Title: PDB1 (Pyruvate dehydrogenase E1 component subunit beta, mitochondrial) in Saccharomyces cerevisiae

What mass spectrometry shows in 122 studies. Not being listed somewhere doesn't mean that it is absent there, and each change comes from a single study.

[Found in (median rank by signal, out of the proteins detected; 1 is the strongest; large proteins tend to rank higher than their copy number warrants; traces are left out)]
  meiotic cells [rank 270 of 2600 (1 study)]
  cultured cells [rank 310 of 2700 (96 studies, middle half 240 to 370)]
  colonies [rank 370 of 2500 (1 study)]
  yeast bread (Triticum aestivum with Saccharomyces cerevisiae) [rank 660 of 1400 (1 study)]

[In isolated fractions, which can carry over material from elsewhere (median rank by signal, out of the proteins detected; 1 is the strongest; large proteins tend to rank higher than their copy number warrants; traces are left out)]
  cultured cells, monosome fraction F1 [rank 36 of 1000 (1 study)]
  cultured cells, 3,000 g pellet [rank 85 of 3900 (1 study)]
  cultured cells, mitochondria [rank 78 of 2600 (7 studies, 13 to 190)]
  cultured cells, 1,000 g pellet [rank 110 of 3900 (1 study)]
  cultured cells, polysome fraction F2 (disomes) [rank 87 of 920 (1 study)]
  cultured cells, insoluble fraction [rank 210 of 3000 (2 studies, 190 to 220)]
  cultured cells, 6,000 g pellet [rank 250 of 4000 (1 study)]
  cultured cells, vacuoles [rank 190 of 1600 (4 studies, 120 to 260)]
  cultured cells, polysome fraction F3 [rank 140 of 840 (1 study)]
  cultured cells, ribosomes [rank 220 of 1900 (1 study)]
  cultured cells, nucleus [rank 310 of 3400 (2 studies, 270 to 350)]
  cultured cells, soluble fraction [rank 270 of 2200 (4 studies, 250 to 320)]
  cultured cells, size-exclusion fraction 5 (high molecular weight) [rank 140 of 610 (1 study)]
  cultured cells, crude membranes [rank 360 of 3500 (1 study)]
  cultured cells, vacuolar membrane [rank 330 of 2600 (1 study)]
  cultured cells, size-exclusion fraction 6 (high molecular weight) [rank 170 of 580 (1 study)]
  cultured cells, polysome fraction F4 [rank 220 of 810 (1 study)]
  cultured cells, pellet fraction (high molecular weight complexes) [rank 240 of 830 (1 study)]
  cultured cells, carbonate-washed membranes [rank 520 of 2900 (1 study)]
  cultured cells, chromatin [rank 880 of 4000 (1 study)]

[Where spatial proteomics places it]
  mitochondrion [yeast cells]

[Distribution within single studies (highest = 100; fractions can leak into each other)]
  fractions of cultured cells: crude membranes 100, carbonate-washed membranes 79, whole 46, ER membranes, Rtn1 immunoisolation 24
  fractions of cultured cells: 100 kDa filter retentate 100, 30 kDa filter retentate 33, 50 kDa filter retentate 30
  fractions of cultured cells: 3,000 g pellet 100, 1,000 g pellet 94, 6,000 g pellet 25, 78,000 g pellet 1, down to 12,000 g pellet 1

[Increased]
  Saccharomyces cerevisiae chemostat cultures at dilution rate 0.2 per hour; nitrogen limitation (C/N 30) vs carbon limitation: 1.9x (n=2)
  Saccharomyces cerevisiae chemostat cultures at dilution rate 0.2 per hour; nitrogen limitation (C/N 50) vs carbon limitation: 3.7x (n=2)
  Saccharomyces cerevisiae chemostat cultures at dilution rate 0.2 per hour; nitrogen limitation (C/N 115) vs carbon limitation: 4.8x (n=2)
  Saccharomyces cerevisiae cells; ethanol vs glucose as carbon source, wild type: 1.6x (n=4)

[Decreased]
  Saccharomyces cerevisiae bioethanol strain Ethanol Red grown in anaerobic glucose-limited chemostats; 12 °C vs 30 °C: 3.4x (n=3)
  sucrose gradient fractions of formaldehyde-crosslinked cytoplasmic extracts from Saccharomyces cerevisiae BY4741 cells; 0.45 mM H2O2 (15 min) vs untreated, monosome fraction: 2.2x (n=4)
  sucrose gradient fractions of formaldehyde-crosslinked cytoplasmic extracts from Saccharomyces cerevisiae BY4741 cells; 10 mM 3-AT (15 min) vs untreated, monosome fraction: 4.2x (n=4)
  mitochondria isolated from Saccharomyces cerevisiae YPH499 cells; 37 °C vs 23 °C in wild type: 1.6x (n=4)

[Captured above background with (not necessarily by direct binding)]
  FTP affinity purifications from Saccharomyces cerevisiae cells; wild-type uS5-FTP pull-down vs FTP alone: 8.3x (n=4)
  GFP-Trap pull-downs from baker's yeast cells; Pwp2-GFP pull-down vs GFP alone, both with b2-DHFR clogger induced: 2.1x (n=4)
  anti-HA immunoprecipitates from isolated mitochondria of Saccharomyces cerevisiae; Aim11-HA pull-down vs empty vector: quantified only in Aim11-HA (n=2)

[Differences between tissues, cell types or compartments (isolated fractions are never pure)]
  Saccharomyces cerevisiae cells expressing Elo3 bait grown in SCD complete medium; Elo3-isolated ER membranes vs whole cell lysate: 2.6x lower (n=3)
  Saccharomyces cerevisiae cells expressing Rtn1 bait grown in SCD complete medium; Rtn1-isolated ER membranes vs whole cell lysate: 2.3x lower (n=3)